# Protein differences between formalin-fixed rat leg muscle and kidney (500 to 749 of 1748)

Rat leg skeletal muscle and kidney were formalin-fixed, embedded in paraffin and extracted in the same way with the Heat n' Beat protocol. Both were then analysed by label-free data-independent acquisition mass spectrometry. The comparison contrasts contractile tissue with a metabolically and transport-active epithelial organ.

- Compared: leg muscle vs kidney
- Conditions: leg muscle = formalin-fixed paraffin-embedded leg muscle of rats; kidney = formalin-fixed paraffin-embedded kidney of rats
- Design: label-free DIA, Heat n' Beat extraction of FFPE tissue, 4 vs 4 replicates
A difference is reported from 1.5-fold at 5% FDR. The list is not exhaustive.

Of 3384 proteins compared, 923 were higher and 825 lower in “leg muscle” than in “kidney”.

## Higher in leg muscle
gene	description	fold
Lmod1	Leiomodin-1	5.2x
Akr1b1	Aldo-keto reductase family 1 member B1	5.2x
Ppil3	Peptidyl-prolyl cis-trans isomerase-like 3	5.2x
Exosc1	Exosome component 1	5.1x
RT1-DMa	RT1 class II, locus DMa	5.1x
Sar1b	Small COPII coat GTPase SAR1B	5.1x
Rac2	small monomeric GTPase	5.1x
AC110981.1	glyceraldehyde-3-phosphate dehydrogenase (phosphorylating)	5.1x
Clasp1	Cytoplasmic linker associated protein 1	5x
Sntb1		5x
Ugp2	UTP--glucose-1-phosphate uridylyltransferase	5x
ENSRNOG00000065952		5x
Gstm7	Glutathione S-transferase Mu 7	5x
Fmod	Fibromodulin	4.9x
Hk2	Hexokinase-2	4.8x
ENSRNOG00000066942		4.8x
Rcn3	Reticulocalbin-3	4.8x
Ppp3ca	Protein phosphatase 3 catalytic subunit alpha	4.8x
Casp1	Caspase-1	4.7x
Map1b	Microtubule-associated protein 1B	4.7x
Kpna3	Importin subunit alpha	4.7x
Arl6ip5	PRA1 family protein 3	4.7x
Col6a1	Collagen alpha-1(VI) chain	4.7x
Rpap3	RNA polymerase II-associated protein 3	4.7x
Atp2a2	Sarcoplasmic/endoplasmic reticulum calcium ATPase 2	4.7x
Mfn1	Mitofusin-1	4.7x
Cd38	ADP-ribosyl cyclase/cyclic ADP-ribose hydrolase 1	4.6x
Map7d1	MAP7 domain-containing protein 1	4.6x
Pycr3		4.5x
Palmd	Palmdelphin	4.5x
Pgk2	Phosphoglycerate kinase	4.5x
Deptor	DEP domain containing MTOR-interacting protein	4.5x
S100a4	Protein S100-A4	4.4x
Nxn	Nucleoredoxin	4.4x
Map2k3	mitogen-activated protein kinase kinase	4.4x
Tdrd7	Tudor domain-containing protein 7	4.4x
Serpina3m	Serpin family A member 3M	4.4x
Bzw2	eIF5-mimic protein 1	4.3x
Znrf2	E3 ubiquitin-protein ligase ZNRF2	4.3x
Ampd3	AMP deaminase	4.3x
Stat5b	Signal transducer and activator of transcription	4.3x
Tecr		4.3x
Dhrs7		4.3x
Camk2d	Calcium/calmodulin-dependent protein kinase type II subunit delta	4.3x
Hif1an	Hypoxia inducible factor 1 subunit alpha inhibitor	4.3x
Ano10	Anoctamin	4.3x
Ecpas	Proteasome adapter and scaffold protein ECM29	4.2x
Wipf1	WAS/WASL-interacting protein family member 1	4.2x
Vim	Vimentin	4.2x
ENSRNOG00000066380	Ig-like domain-containing protein	4.2x
Bgn	Biglycan	4.1x
Pcmt1	Protein-L-isoaspartate(D-aspartate) O-methyltransferase	4.1x
Rasa1	Ras GTPase-activating protein 1	4.1x
Col6a2	Collagen alpha-2(VI) chain	4.1x
Pgd		4.1x
Slc25a12	Solute carrier family 25 member 12	4.1x
Akt2	non-specific serine/threonine protein kinase	4.1x
Dnajb4	DnaJ heat shock protein family (Hsp40) member B4	4x
Myh11	Myosin-10	4x
Clip1	CAP-GLY domain containing linker protein 1	4x
Gpi	Glucose-6-phosphate isomerase	4x
Plcg2	1-phosphatidylinositol 4,5-bisphosphate phosphodiesterase gamma-2	4x
Mapre3	Microtubule-associated protein RP/EB family member 3	3.9x
Stub1	E3 ubiquitin-protein ligase CHIP	3.9x
Pdlim1	PDZ and LIM domain protein 1	3.9x
Rgl2		3.9x
ENSRNOG00000064589	Ig-like domain-containing protein	3.9x
Cd36	Platelet glycoprotein 4	3.9x
Abca8a	ATP-binding cassette, subfamily A (ABC1), member 8a	3.9x
Pycr2	Pyrroline-5-carboxylate reductase 2	3.9x
Mcm6	DNA replication licensing factor MCM6	3.9x
Fbn1	Fibrillin-1	3.8x
P01836	Ig kappa chain C region, A allele	3.8x
Col6a5	Collagen alpha-5(VI) chain	3.8x
Prkaa1	5'-AMP-activated protein kinase catalytic subunit alpha-1	3.8x
Clec3b		3.8x
Ppp3cc		3.8x
Spast	Spastin	3.8x
Ube4b	Ubiquitin conjugation factor E4	3.8x
Eln	Elastin	3.7x
Prph	Peripherin	3.7x
Cstf2t	Cleavage stimulation factor subunit 2, tau variant	3.7x
Palld	Palladin, cytoskeletal associated protein	3.7x
Pgk1	Phosphoglycerate kinase 1	3.7x
Ube2o	(E3-independent) E2 ubiquitin-conjugating enzyme	3.6x
Miga2	Mitoguardin 2	3.6x
C1qb	Complement C1q subcomponent subunit B	3.6x
Crip1	Cysteine-rich protein 1	3.6x
Trip10	Cdc42-interacting protein 4	3.6x
Got1	Aspartate aminotransferase, cytoplasmic	3.6x
Vps37c	VPS37C subunit of ESCRT-I	3.6x
Cyb5r1	NADH-cytochrome b5 reductase 1	3.6x
Twf2	Twinfilin actin-binding protein 2	3.6x
Svil	Supervillin	3.6x
Pold1	DNA polymerase	3.6x
Me3	Malic enzyme	3.6x
Spta1	Spectrin alpha chain, erythrocytic 1	3.6x
Cyria		3.6x
Hmgcs2	Hydroxymethylglutaryl-CoA synthase, mitochondrial	3.6x
Tapt1	Transmembrane anterior posterior transformation 1	3.6x
Ccdc50	Coiled-coil domain-containing protein 50	3.5x
Strip1		3.5x
Pgp	Glycerol-3-phosphate phosphatase	3.5x
Pdpr	Pyruvate dehydrogenase phosphatase regulatory subunit, mitochondrial	3.5x
Capza2	F-actin-capping protein subunit alpha-2	3.5x
Gstm5	Glutathione S-transferase Mu 5	3.5x
Fxr1	RNA-binding protein FXR1	3.5x
Plekho2		3.5x
ENSRNOG00000069838		3.5x
Col15a1	Collagen type XV alpha 1 chain	3.5x
Lgals3	Galectin-3	3.4x
Plbd1	Phospholipase B-like 1	3.4x
Egfr	Receptor protein-tyrosine kinase	3.4x
Hspa1a	Heat shock 70 kDa protein 1A	3.4x
Fhod1	Formin homology 2 domain containing 1	3.4x
Bag2	BAG family molecular chaperone regulator 2	3.4x
Rad50	DNA repair protein RAD50	3.4x
Tmsb10	Thymosin beta-10	3.4x
Cryab	Alpha-crystallin B chain	3.4x
Gnao1	Guanine nucleotide-binding protein G(o) subunit alpha	3.4x
Col6a3	Collagen alpha-3(VI) chain	3.4x
Srpra		3.3x
Apob		3.3x
Tmem43	Transmembrane protein 43	3.3x
Otud4	ubiquitinyl hydrolase 1	3.3x

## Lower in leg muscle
gene	description	fold
Gstk1	Glutathione S-transferase kappa 1	4.3x
Blvra	Biliverdin reductase A	4.2x
Arg2	Arginase	4.2x
Spon1	Spondin-1	4.2x
Pepd	Xaa-Pro dipeptidase	4.2x
Pgm3	Phosphoacetylglucosamine mutase	4.2x
Gca	Grancalcin	4.2x
Acot1	Acyl-coenzyme A thioesterase 1	4.2x
Lamc3	Laminin subunit gamma 3	4.1x
Prx	Periaxin	4.1x
Entpd5	Ectonucleoside triphosphate diphosphohydrolase 5	4.1x
Hba-a1	Hemoglobin alpha, adult chain 3	4.1x
Gls	Glutaminase kidney isoform, mitochondrial	4.1x
Isoc2a	Isochorismatase domain containing 2A	4.1x
Vac14	Protein VAC14 homolog	4.1x
Pccb		4x
Fbp1	Fructose-1,6-bisphosphatase 1	4x
Ddo	D-aspartate oxidase	4x
Abcc4	Cystic fibrosis transmembrane conductance regulator	4x
Dbt		4x
Actg1	Actin, cytoplasmic 2	4x
Msn		4x
Alad	Delta-aminolevulinic acid dehydratase	3.9x
Ctnnd1	Catenin delta 1	3.9x
Ahcyl1	Adenosylhomocysteinase-like 1	3.9x
Bckdhb	2-oxoisovalerate dehydrogenase subunit beta, mitochondrial	3.9x
Snx4	Sorting nexin-4	3.9x
Acat2	Acetyl-CoA acetyltransferase, cytosolic	3.9x
Ppcs	Phosphopantothenate--cysteine ligase	3.8x
Itga6	Integrin subunit alpha 6	3.8x
Unc119	Protein unc-119 homolog A	3.8x
Ppa2		3.8x
Iscu	Iron-sulfur cluster assembly enzyme ISCU	3.8x
Ddt	D-dopachrome decarboxylase	3.8x
Txnrd1	Thioredoxin reductase 1, cytoplasmic	3.8x
Ctnna1	Catenin alpha-1	3.7x
Snx6	Sorting nexin	3.7x
Mgll	Monoglyceride lipase	3.7x
B0BNC9	Quinone oxidoreductase-like protein 2	3.7x
Atpaf2	ATP synthase mitochondrial F1 complex assembly factor 2	3.7x
Prkra	Interferon-inducible double-stranded RNA-dependent protein kinase activator A	3.7x
Lyrm4	LYR motif containing 4	3.7x
Xpnpep1	X-prolyl aminopeptidase 1	3.7x
Ctnnb1	Catenin beta 1	3.7x
Gmppa	Mannose-1-phosphate guanylyltransferase regulatory subunit alpha	3.7x
Pcca	Propionyl-CoA carboxylase alpha chain, mitochondrial	3.6x
Acadsb	Short/branched chain specific acyl-CoA dehydrogenase, mitochondrial	3.6x
Ptpn23	Tyrosine-protein phosphatase non-receptor type 23	3.6x
Npl	N-acetylneuraminate lyase	3.6x
Taldo1	Transaldolase	3.5x
Ciao2a		3.5x
Spr	Sepiapterin reductase	3.5x
Epb41	Protein 4.1	3.5x
Lactb	Serine beta-lactamase-like protein LACTB, mitochondrial	3.5x
Prdx6		3.5x
Prdx1	Peroxiredoxin-1	3.5x
Agrn	Agrin	3.5x
Nucks1	Nuclear ubiquitous casein and cyclin-dependent kinase substrate 1	3.5x
Palm	Paralemmin-1	3.5x
Gnl1	Guanine nucleotide-binding protein-like 1	3.5x
Ambp	Protein AMBP	3.5x
Plekhf2	Pleckstrin homology domain-containing family F member 2	3.5x
Cotl1	Coactosin-like protein	3.5x
Scp2	Sterol carrier protein 2	3.5x
Ctsb	Cathepsin B	3.4x
Snap23	Synaptosomal-associated protein 23	3.4x
Cdc73	Parafibromin	3.4x
Nudt13	NAD(P)H pyrophosphatase NUDT13, mitochondrial	3.4x
Atp6v0a4	V-type proton ATPase subunit a	3.4x
Ca1	Carbonic anhydrase 1	3.4x
Galk2	N-acetylgalactosamine kinase	3.4x
Gnai3	Guanine nucleotide-binding protein G(i) subunit alpha-3	3.4x
Twf1	Twinfilin-1	3.4x
Hsd17b10	3-hydroxyacyl-CoA dehydrogenase type-2	3.4x
Lin7a	Protein lin-7 homolog A	3.4x
Nagk	N-acetyl-D-glucosamine kinase	3.3x
Adss		3.3x
Gpx1	Glutathione peroxidase 1	3.3x
Myo1f	Myosin IF	3.3x
Bckdha	2-oxoisovalerate dehydrogenase subunit alpha, mitochondrial	3.3x
Cyb5a	Cytochrome b5	3.3x
Ptbp1	Polypyrimidine tract-binding protein 1	3.3x
Aldob	Fructose-bisphosphate aldolase	3.3x
Tax1bp3	Tax1-binding protein 3	3.3x
Stx7	Syntaxin-7	3.3x
Slc3a2	Amino acid transporter heavy chain SLC3A2	3.3x
Aifm1	Apoptosis-inducing factor 1, mitochondrial	3.2x
Adk	Adenosine kinase	3.2x
Grhpr	Glyoxylate reductase/hydroxypyruvate reductase	3.2x
Pnpt1	polyribonucleotide nucleotidyltransferase	3.2x
Mat2a	S-adenosylmethionine synthase	3.2x
Galk1	Galactokinase	3.2x
Lamp2	Lysosome-associated membrane glycoprotein 2	3.2x
Hbb-b1		3.2x
Hbb		3.2x
Mcee		3.2x
Ak3	GTP:AMP phosphotransferase AK3, mitochondrial	3.2x
Col18a1	Collagen alpha-1(XVIII) chain	3.2x
Nherf2	Na(+)/H(+) exchange regulatory cofactor NHE-RF	3.1x
Lap3	Cytosol aminopeptidase	3.1x
Sptan1	Spectrin alpha chain, non-erythrocytic 1	3.1x
Actn4	Alpha-actinin-4	3.1x
Ahcyl2	Adenosylhomocysteinase-like 2	3.1x
Cygb	Cytoglobin	3.1x
Hdhd3		3.1x
Sptbn1	Spectrin beta chain	3.1x
Prdx6	Peroxiredoxin-6	3.1x
Rhoc	Ras homolog gene family, member C	3.1x
Acot2	Acyl-coenzyme A thioesterase 2, mitochondrial	3.1x
Man2b1	Alpha-mannosidase	3.1x
Rbmxl2		3.1x
Mrpl17	Large ribosomal subunit protein bL17m	3.1x
Fuca1	Tissue alpha-L-fucosidase	3.1x
Hadh	Hydroxyacyl-coenzyme A dehydrogenase, mitochondrial	3.1x
Acot9	Acyl-CoA thioesterase 9	3.1x
Dpp7	Dipeptidyl peptidase 2	3x
Por	NADPH--cytochrome P450 reductase	3x
Slc25a51	Mitochondrial nicotinamide adenine dinucleotide transporter SLC25A51	3x
Rbp4	Retinol-binding protein 4	3x
Nt5dc1	5'-nucleotidase domain-containing protein 1	3x
Ptk2	Focal adhesion kinase 1	3x
Scamp2	Secretory carrier-associated membrane protein	3x
Galnt2	Polypeptide N-acetylgalactosaminyltransferase	3x
Fdx1	Adrenodoxin, mitochondrial	3x
Acsf3	Acyl-CoA synthetase family member 3	3x